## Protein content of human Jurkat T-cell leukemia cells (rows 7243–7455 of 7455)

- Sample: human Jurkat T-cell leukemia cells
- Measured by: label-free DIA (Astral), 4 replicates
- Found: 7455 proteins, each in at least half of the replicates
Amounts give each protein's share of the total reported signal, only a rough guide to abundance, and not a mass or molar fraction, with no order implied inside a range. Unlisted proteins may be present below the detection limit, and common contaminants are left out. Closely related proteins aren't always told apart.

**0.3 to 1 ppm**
Gene	Protein name
ACBD4	Acyl-CoA-binding domain-containing protein 4
ACTR3B	Actin-related protein 3B
ADPRM	Manganese-dependent ADP-ribose/CDP-alcohol diphosphatase
AGO3	Protein argonaute-3
ANKIB1	Ankyrin repeat and IBR domain-containing protein 1
ANKRD12	Ankyrin repeat domain-containing protein 12
AP5B1	AP-5 complex subunit beta-1
APBA2	Amyloid-beta A4 precursor protein-binding family A member 2
ARHGAP23	Rho GTPase-activating protein 23
ARPP21	cAMP-regulated phosphoprotein 21
ARVCF	Splicing regulator ARVCF
ATG14	Beclin 1-associated autophagy-related key regulator
ATP4A	Potassium-transporting ATPase alpha chain 1
C22orf39	Synaptic plasticity regulator PANTS
CACNB3	Voltage-dependent L-type calcium channel subunit beta-3
CBLB	E3 ubiquitin-protein ligase CBL-B
CD84	SLAM family member 5
CDC42BPG	Serine/threonine-protein kinase MRCK gamma
CDR2	Cerebellar degeneration-related protein 2
CEP104	Centrosomal protein of 104 kDa
CMC1	COX assembly mitochondrial protein homolog
CNTROB	Centrobin
CPEB1	Cytoplasmic polyadenylation element-binding protein 1
CPEB4	Cytoplasmic polyadenylation element-binding protein 4
CTSV	Cathepsin L2
DAXX	Death domain-associated protein 6
DENND1A	DENN domain-containing protein 1A
DYNC1I1	Cytoplasmic dynein 1 intermediate chain 1
ENDOV	Endonuclease V
ENKD1	Enkurin domain-containing protein 1
EPB41L4B	Band 4.1-like protein 4B
EPOP	Elongin BC and Polycomb repressive complex 2-associated protein
ESPN	Espin
FADS3	Fatty acid desaturase 3
FAM185A	Protein FAM185A
FAM193B	Protein FAM193B
FBXL17	F-box/LRR-repeat protein 17
FBXO38	F-box only protein 38
FBXO46	F-box only protein 46
FEM1A	Protein fem-1 homolog A
FUT4	Alpha-(1,3)-fucosyltransferase 4
GABARAPL1	Gamma-aminobutyric acid receptor-associated protein-like 1
GNB5	Guanine nucleotide-binding protein subunit beta-5
GPBP1	Vasculin
GPX3	Glutathione peroxidase 3
HDAC8	Histone deacetylase 8
HPGD	15-hydroxyprostaglandin dehydrogenase [NAD(+)]
HTRA1	Serine protease HTRA1
IFT70A	Intraflagellar transport protein 70A
INO80D	INO80 complex subunit D
INSIG2	Insulin-induced gene 2 protein
IRX5	Iroquois-class homeodomain protein IRX-5
KAZN	Kazrin
KCTD1	BTB/POZ domain-containing protein KCTD1
KIF26A	Kinesin-like protein KIF26A
KLHL12	Kelch-like protein 12
KLHL15	Kelch-like protein 15
KLHL25	Kelch-like protein 25
KPNA5	Importin subunit alpha-6
KRCC1	Lysine-rich coiled-coil protein 1
LONRF2	LON peptidase N-terminal domain and RING finger protein 2
LRRC58	Leucine-rich repeat-containing protein 58
MCF2L	Guanine nucleotide exchange factor DBS
MOSPD3	Motile sperm domain-containing protein 3
MTBP	Mdm2-binding protein
NAGLU	Alpha-N-acetylglucosaminidase
NAPB	Beta-soluble NSF attachment protein
NET1	Neuroepithelial cell-transforming gene 1 protein
NFIC	Nuclear factor 1 C-type
NPRL2	GATOR1 complex protein NPRL2
PCDH9	Protocadherin-9
PCNX3	Pecanex-like protein 3
PEX11A	Peroxisomal membrane protein 11A
PGGHG	Protein-glucosylgalactosylhydroxylysine glucosidase
PHF20L1	PHD finger protein 20-like protein 1
PLPP6	Polyisoprenoid diphosphate/phosphate phosphohydrolase PLPP6
PRKRIP1	PRKR-interacting protein 1
PRR14L	Protein PRR14L
PRR5	Proline-rich protein 5
PXMP4	Peroxisomal membrane protein 4
RDH10	Retinol dehydrogenase 10
REEP2	Receptor expression-enhancing protein 2
RPUSD1	RNA pseudouridylate synthase domain-containing protein 1
S100PBP	S100P-binding protein
SECISBP2	Selenocysteine insertion sequence-binding protein 2
SHB	SH2 domain-containing adapter protein B
SIAH2	E3 ubiquitin-protein ligase SIAH2
SIRPG	Signal-regulatory protein gamma
SLC19A2	Thiamine transporter 1
SLCO3A1	Solute carrier organic anion transporter family member 3A1
SMUG1	Single-strand selective monofunctional uracil DNA glycosylase
SORBS2	Sorbin and SH3 domain-containing protein 2
SP4	Transcription factor Sp4
SPRTN	DNA-dependent metalloprotease SPRTN
STOML1	Stomatin-like protein 1
TANGO2	Transport and Golgi organization protein 2 homolog
TATDN2	3'-5' RNA nuclease TATDN2
TFE3	Transcription factor E3
TMEM175	Endosomal/lysosomal proton channel TMEM175
TMEM208	Transmembrane protein 208
TMEM231	Transmembrane protein 231
TNFAIP8L1	Tumor necrosis factor alpha-induced protein 8-like protein 1
TRAIP	E3 ubiquitin-protein ligase TRAIP
TRERF1	Transcriptional-regulating factor 1
TRPM2	Transient receptor potential cation channel subfamily M member 2
TTLL5	Tubulin polyglutamylase TTLL5
UQCC4	Ubiquinol-cytochrome c reductase complex assembly factor 4
VAMP5	Vesicle-associated membrane protein 5
VCF1	Protein VCF1
VGLL4	Transcription cofactor vestigial-like protein 4
WDR19	WD repeat-containing protein 19
WNK2	Serine/threonine-protein kinase WNK2
YAE1	Protein YAE1 homolog
YIPF6	Protein YIPF6
ZC3H10	Zinc finger CCCH domain-containing protein 10
ZFP62	Zinc finger protein 62 homolog
ZNF124	Zinc finger protein 124
ZNF174	Zinc finger protein 174
ZNF3	Zinc finger protein 3
ZNF395	Zinc finger protein 395
ZNF414	Zinc finger protein 414
ZNF652	Zinc finger protein 652
ZUP1	Zinc finger-containing ubiquitin peptidase 1

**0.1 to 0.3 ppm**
Gene name	Protein
ADCY3	Adenylate cyclase type 3
AKIRIN2	Akirin-2
ANKS3	Ankyrin repeat and SAM domain-containing protein 3
AP3B2	AP-3 complex subunit beta-2
ASAP3	Arf-GAP with SH3 domain, ANK repeat and PH domain-containing protein 3
BBS1	BBSome complex member BBS1
BCDIN3D	RNA 5'-monophosphate methyltransferase
BCLAF3	BCLAF1 and THRAP3 family member 3
C15orf40	UPF0235 protein C15orf40
CCNQ	Cyclin-Q
CDKN2AIPNL	CDKN2AIP N-terminal-like protein
CHST7	Carbohydrate sulfotransferase 7
CHSY1	Chondroitin sulfate synthase 1
DBF4	Protein DBF4 homolog A
DEAF1	Deformed epidermal autoregulatory factor 1 homolog
FANCM	Fanconi anemia group M protein
FBXL4	F-box/LRR-repeat protein 4
GFOD1	Glucose-fructose oxidoreductase domain-containing protein 1
HMGXB3	HMG domain-containing protein 3
IFNGR1	Interferon gamma receptor 1
INIP	SOSS complex subunit C
KAT6B	Histone acetyltransferase KAT6B
LRFN1	Leucine-rich repeat and fibronectin type III domain-containing protein 1
MAML1	Mastermind-like protein 1
MAP3K11	Mitogen-activated protein kinase kinase kinase 11
MAP9	Microtubule-associated protein 9
MFSD11	UNC93-like protein MFSD11
MIB2	E3 ubiquitin-protein ligase MIB2
MRNIP	MRN complex-interacting protein
MYNN	Myoneurin
NDC1	Nucleoporin NDC1
OGG1	N-glycosylase/DNA lyase
PABIR1	PPP2R1A-PPP2R2A-interacting phosphatase regulator 1
PALB2	Partner and localizer of BRCA2
PARD6A	Partitioning defective 6 homolog alpha
PCGF3	Polycomb group RING finger protein 3
PDE7A	High affinity 3',5'-cyclic-AMP phosphodiesterase 7A
PIP5K1C	Phosphatidylinositol 4-phosphate 5-kinase type-1 gamma
PJA1	E3 ubiquitin-protein ligase Praja-1
PLEKHA8/PLEKHA8P1	Pleckstrin homology domain-containing family A member 8
POM121C	Nuclear envelope pore membrane protein POM 121C
PPDPF	Pancreatic progenitor cell differentiation and proliferation factor
PRMT2	Protein arginine N-methyltransferase 2
RAPGEF2	Rap guanine nucleotide exchange factor 2
RFX2	DNA-binding protein RFX2
RGPD1/RGPD2	RANBP2-like and GRIP domain-containing protein 1
RGS3	Regulator of G-protein signaling 3
RHBDD1	Rhomboid-related protein 4
RNF167	E3 ubiquitin-protein ligase RNF167
RNF6	E3 ubiquitin-protein ligase RNF6
RPAIN	RPA-interacting protein
SBF2	Myotubularin-related protein 13
TADA2A	Transcriptional adapter 2-alpha
TAF11	Transcription initiation factor TFIID subunit 11
TIGD2	Tigger transposable element-derived protein 2
TMC6	Transmembrane channel-like protein 6
TPP1	Tripeptidyl-peptidase 1
TRIM62	E3 ubiquitin-protein ligase TRIM62
TTC3	E3 ubiquitin-protein ligase TTC3
TTC31	Tetratricopeptide repeat protein 31
ZBTB44	Zinc finger and BTB domain-containing protein 44
ZDHHC12	Palmitoyltransferase ZDHHC12
ZMAT5	Zinc finger matrin-type protein 5
ZNF521	Zinc finger protein 521
ZNF696	Zinc finger protein 696

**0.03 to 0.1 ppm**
Gene	Protein
AKAP5	A-kinase anchor protein 5
ATP8B2	Phospholipid-transporting ATPase ID
BICRAL	BRD4-interacting chromatin-remodeling complex-associated protein-like
CD69	Early activation antigen CD69
ETAA1	Ewing's tumor-associated antigen 1
FANCE	Fanconi anemia group E protein
GBA2	Non-lysosomal glucosylceramidase
GOLGA8F	Putative golgin subfamily A member 8F/8G
HABP2	Factor VII-activating protease
HERC3	Probable E3 ubiquitin-protein ligase HERC3
KCTD2	BTB/POZ domain-containing protein KCTD2
MAF1	Repressor of RNA polymerase III transcription MAF1 homolog
MARK4	MAP/microtubule affinity-regulating kinase 4
MDM1	Nuclear protein MDM1
OSCP1	Protein OSCP1
POC1B	POC1 centriolar protein homolog B
PPP1R3E	Protein phosphatase 1 regulatory subunit 3E
PRDM4	PR domain zinc finger protein 4
SH3BP2	SH3 domain-binding protein 2
SPHK2	Sphingosine kinase 2
TRMT44	Probable tRNA (uracil-O(2)-)-methyltransferase
UVSSA	UV-stimulated scaffold protein A
ZNF624	Zinc finger protein 624

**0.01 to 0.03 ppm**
Symbol	Protein name
DUS4L	tRNA-dihydrouridine(20a/20b) synthase [NAD(P)+]-like

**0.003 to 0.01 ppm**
Gene name	Description
MED31	Mediator of RNA polymerase II transcription subunit 31